# Irak3, Interleukin-1 receptor-associated kinase 3, Mus musculus [Q8K4B2]

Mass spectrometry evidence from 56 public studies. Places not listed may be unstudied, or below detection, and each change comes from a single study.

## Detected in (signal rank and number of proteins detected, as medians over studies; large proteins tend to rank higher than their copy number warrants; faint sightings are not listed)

• immortalized bone marrow-derived macrophages | rank 1300 of 3200 (2 studies, 1100 to 1400)
• lung neutrophils | rank 1800 of 4000 (2 studies, 1500 to 2200)
• synovial fluid cells | rank 1800 of 3100 (1 study)
• bone marrow neutrophils | rank 2000 of 4000 (3 studies, 1400 to 2100)
• γδT17 cells | rank 2500 of 6100 (1 study)
• B cells | rank 2500 of 6000 (3 studies, 1300 to 4400)
• blood myeloid cells | rank 2600 of 6000 (1 study)
• Hoxb8-derived neutrophils | rank 2200 of 3900 (1 study)
• spinal cord macrophages | rank 3300 of 8400 (1 study)
• spleen B cells | rank 2900 of 5900 (2 studies, 2600 to 3100)
• marginal zone B cells | rank 2800 of 4900 (1 study)
• splenic marginal zone B cells | rank 2800 of 4900 (1 study)
• Ba/F3 cells | rank 2900 of 5300 (2 studies, 2100 to 3700)
• blood basophils | rank 2500 of 3700 (1 study)
• bone marrow | rank 3600 of 7600 (2 studies, 3000 to 4300)
• bone marrow monocytes | rank 2700 of 4100 (1 study)
• bone marrow-derived macrophages | rank 3500 of 6300 (6 studies, 2900 to 4000)
• BMA3.1A7 cells | rank 3300 of 5500 (1 study)
• peritoneal macrophages | rank 3700 of 6800 (1 study)
• epididymal white adipose tissue | rank 3000 of 4400 (1 study)
• blood progenitor cells | rank 4300 of 8300 (1 study)
• activated B cells | rank 4200 of 7800 (2 studies, 3700 to 4800)
• preosteoclasts | rank 3600 of 5600 (1 study)
• hematopoietic progenitor cells | rank 4000 of 6600 (1 study)
• forearm bone | rank 4000 of 6400 (1 study)
• pelvis | rank 4100 of 6100 (1 study)
• embryonic stem cells | rank 4300 of 6500 (2 studies, 3600 to 5000)
• RAW264.7 cells | rank 4200 of 6200 (1 study)
• N9 microglia | rank 4400 of 6300 (1 study)
• stomach | rank 4800 of 7700 (1 study)
• spleen | rank 5300 of 8200 (2 studies, 5100 to 5500)
• Hepa 1-6 cells | rank 5200 of 7800 (1 study)
• CD8+ T cells | rank 5400 of 7700 (1 study)
• subcutaneous adipose tissue | rank 5700 of 8700 (1 study)
• visceral adipose tissue | rank 5800 of 8700 (1 study)

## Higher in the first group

• MYCi361 vs untreated, both activated [primary B cells from mouse lymph nodes]: 2× (n=3)
• TLR9 ligand added vs none, in wild-type B cells stimulated with anti-IgM and anti-CD40 [splenic CD23+ B cells from mice, purified and stimulated in vitro]: 1.5× (n=4)
• TLR9 ligand added vs none, in Rock1 knockout B cells stimulated with anti-IgM and anti-CD40 [splenic CD23+ B cells from mice, purified and stimulated in vitro]: 1.5× (n=4)
• quizartinib (24 h) vs untreated [mouse Ba/F3 cells expressing FLT3-ITD with the insertion in the juxtamembrane domain]: 1.8× (n=4)
• LPS (24 h) vs untreated, wild type [bone marrow-derived macrophages from mice]: 3.2× (n=3)
• LPS (48 h) vs untreated, wild type [bone marrow-derived macrophages from mice]: 7.6× (n=3)
• day 4 neutrophils vs day 0 progenitors, control cells [neutrophils differentiated from mouse Hoxb8 cells for 4 days vs mouse Hoxb8 cell-derived progenitors, before differentiation]: 4× (n=3)
• LPS (24 h) vs untreated, in wild type cells [immortalized adult-derived mouse microglial (IMG) cells]: 4.7× (n=3)
• LPS (24 h) vs untreated, in Kdm5b knockout cells [immortalized adult-derived mouse microglial (IMG) cells]: 4.6× (n=3)
• LPS (12 h) vs untreated [immortalised bone marrow-derived macrophages (iBMDM) from mice, control sgRNA]: 1.7× (n=4)
• Pam3CSK4 priming then transfected Kdo2-lipid A vs untreated [immortalized bone-marrow-derived macrophages from mice]: quantified only in Primed + Kdo2 (n=3)
• Pam3CSK4 priming then transfected lipid IVa vs untreated [immortalized bone-marrow-derived macrophages from mice]: quantified only in Primed + IVa (n=3)
• LPS (6 h) vs untreated [immortalized mouse macrophages (wild type)]: 3.1× (n=3)
• LPS (24 h) vs untreated [immortalized mouse macrophages (wild type)]: 17× (n=3)
• LPS (6 h) vs untreated, in MARCKS knockout cells [immortalized mouse macrophages with CRISPR MARCKS knockout]: 3× (n=3)
• LPS (24 h) vs untreated, in MARCKS knockout cells [immortalized mouse macrophages with CRISPR MARCKS knockout]: 19× (n=3)
• hepatocyte Tsc1 knockout with RagA GTP vs wild type [livers of adult female mice after 24 h fasting]: 2.2× (n=4)
• high-fat diet vs normal chow diet [liver of mice]: 1.6× (n=8)
• cerulein-induced acute pancreatitis vs sham [pancreas of mice]: 1.5× (n=6)
• 14-week-old vs 4-week-old females [sciatic nerve of C57BL/6J mice]: 1.6× (n=3)
• imiquimod with vehicle gel vs vehicle gel only [back skin of adult mice]: 2.2× (n=6)
• 4 weeks vs 1 week of age [spleen of C57BL/6J mice]: 1.6× (n=10)
• high-fat diet vs control diet [visceral white adipose tissue of adult male C57BL/6 mice]: 3.1× (n=6)

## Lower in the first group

• LPS + IL-4 stimulation vs naive [primary B cells from mouse lymph nodes, activated in culture]: 3.6× (n=3)
• activated vs naive [primary B cells from mouse lymph nodes]: 4.5× (n=3)
• LPS and IL-4 (24 h) vs naive [CD19+ B cells sorted from lymph nodes of adult C57BL/6 mice]: 2.1× (n=3)
• anti-CD40 (40 h) vs naive [B cells purified from lymph nodes of adult C57BL/6 mice]: 1.8× (n=3)
• anti-CD40 + IL-4 (40 h) vs naive [B cells purified from lymph nodes of adult C57BL/6 mice]: 4.7× (n=3)
• anti-IgM (40 h) vs naive [B cells purified from lymph nodes of adult C57BL/6 mice]: 5.9× (n=3)
• anti-IgM + anti-CD40 (40 h) vs naive [B cells purified from lymph nodes of adult C57BL/6 mice]: 5.4× (n=3); this study has 2 more such comparisons
• GATA-2 -77 enhancer mutant vs wild type [FACS-sorted blood progenitor cells from mice]: 3× (n=3)
• CYLD-deficient vs wild-type, day 3 of reprogramming [mouse embryonic fibroblasts and early iPSC colonies during reprogramming with Yamanaka factors]: 2× (n=3)
• CYLD-deficient vs wild-type, day 4 of reprogramming [mouse embryonic fibroblasts and early iPSC colonies during reprogramming with Yamanaka factors]: 2× (n=3)

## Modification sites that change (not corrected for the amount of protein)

• S480 phosphorylation (Q8K4B2): quizartinib (24 h) vs untreated [mouse Ba/F3 cells expressing FLT3-ITD with the insertion in the juxtamembrane domain]: 2.2× higher (n=4)
• S480 phosphorylation (Q8K4B2): 32 °C vs 37 °C, both in 350 mOsm/l medium [quiescent primary lung fibroblasts from mice, grown to confluence in culture]: 1.6× higher (n=2)